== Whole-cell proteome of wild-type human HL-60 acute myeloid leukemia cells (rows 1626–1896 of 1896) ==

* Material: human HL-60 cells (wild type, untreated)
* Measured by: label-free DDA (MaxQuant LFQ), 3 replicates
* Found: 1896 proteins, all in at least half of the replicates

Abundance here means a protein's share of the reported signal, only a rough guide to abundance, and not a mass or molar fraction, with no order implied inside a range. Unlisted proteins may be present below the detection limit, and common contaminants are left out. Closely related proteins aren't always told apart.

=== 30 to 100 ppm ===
* ARFGAP2
* BAX
* BCAS2
* BRIX1
* C9orf78
* CAPNS1
* CSTB
* CUL4A
* EPB41L3
* IGF2R
* KDSR
* MACROD1
* MCCC2
* PMPCA
* POLR1E
* PRIM2
* PRRC2C
* RAB5B
* RPF2
* S100A4
* SART1
* TBCB
* TCIRG1

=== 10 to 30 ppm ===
* ABCF3
* ACAA1
* ACAA2
* ADI1
* AK3
* AKAP8
* AKAP8L
* AP1S1
* ARFIP1
* ARHGEF6/ARHGEF7
* ARL1
* ASNS
* ASS1
* ATG4B
* BCLAF1
* BCORL1
* BRI3BP
* C8orf33
* CAPG
* CASP3
* CBL
* CBS
* CD2AP
* CD81
* CDC45
* CDC73
* CFAP20
* CLPTM1
* COPE
* COPS5
* CPT2
* CRYZ
* CUTC
* CWF19L1
* DBN1
* DDX27
* DDX52
* DECR1
* DFFA
* DHCR7
* DHX36
* DNAAF5
* DNAJA3
* DPH5
* DRG2
* ECI2
* EIF2AK2
* EIF2B4
* ELP2
* ELP3
* EMC2
* EPB41
* EXOSC10
* FAF2
* FAM114A2
* FAM162A
* FAM50A/FAM50B
* FANCI
* FHOD1
* FIP1L1
* FNBP1
* FSCN1
* G3BP2
* GATAD2A
* GATAD2B
* GCA
* GCLM
* GLB1
* GLMN
* GMIP
* GNL1
* GPD2
* GPR89B/GPR89A
* GTF2B
* H1-10
* HDDC2
* HEBP2
* HEXB
* HIBADH
* HK1
* HSDL2
* HTATIP2
* HTRA2
* IMP3
* INPP5D
* IST1
* KDM1A
* KEAP1
* LAMTOR2
* LAS1L
* LEO1
* LPCAT3
* LSM12
* LYPLA2
* LZTFL1
* MAK16
* MAP2K3
* MAPRE2
* MCCC1
* MORC3
* MPG
* MRE11
* MRPL2
* MRPL21
* MRPL24
* MRPS10
* MRPS31
* MYADM
* MYL4
* NCAPH
* NCF4
* NDUFA11
* NDUFA5
* NDUFA8
* NDUFB10
* NDUFB4
* NDUFB9
* NDUFS5
* NECAP2
* NGDN
* NKRF
* NOL11
* NUDT1
* OCIAD1
* OGT
* ORC3
* ORC4
* OSTF1
* OTUD6B
* PAK1IP1
* PAPOLA/PAPOLB
* PBDC1
* PCM1
* PDCL3
* PDHX
* PDLIM7
* PGM3
* PLK1
* PLOD1
* PLOD3
* PMVK
* PNKP
* PNPO
* POLR1G
* POLR2G
* POR
* PPAN
* PPIL4
* PPP2R2A
* PPP6R3
* PRMT3
* PRP4K
* PRPF3
* PRRC1
* PSMB4
* PSMD9
* PSME3IP1
* PTBP3
* PTCD3
* PTGR3
* PTPA
* QTRT2
* RAB18
* RAB1A
* RAB44
* RAB5A
* RBM28
* RCOR1
* REPS1
* RFC1
* RFC5
* RGS10
* RIDA
* RPRD1A
* S100A11
* SAMSN1
* SATB2
* SDAD1
* SEPHS1
* SERPINB6
* SERPINH1
* SH3GLB1
* SLC16A3
* SLC2A1
* SLC5A6
* SLK
* SMAD2
* SMAP2
* SNRPB2
* SNTB1
* SUCLG1
* SYMPK
* TACC3
* TARS2
* TBC1D15
* TBL2
* TERF2IP
* THOC1
* THOC3
* THOC6
* TM9SF3
* TM9SF4
* TOE1
* TPD52L1
* TRIM33
* TRIP13
* TRMT1
* TTC27
* TUBB6
* TUBG2/TUBG1
* UBLCP1
* URI1
* USP15
* UTP18
* WDR43
* WDR75
* WTAP
* YTHDF2
* ZFR
* ZNF638

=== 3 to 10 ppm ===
* ANXA2/ANXA2P2
* ARAP1
* ASCC3
* ATP6V1C1
* CARHSP1
* CCNB1
* CLTA
* EIF2B2
* GLYR1
* GON7
* GTF2E1
* JMJD6
* KLC1
* LRWD1
* MEMO1
* NOP14
* OAT
* OSBPL7
* PELP1
* PRPSAP2
* SNX6
* TEX10
* TXN2
* UBQLN4
* XPO4

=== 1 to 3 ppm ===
* HSPB1
* PSMD5
* RPL36A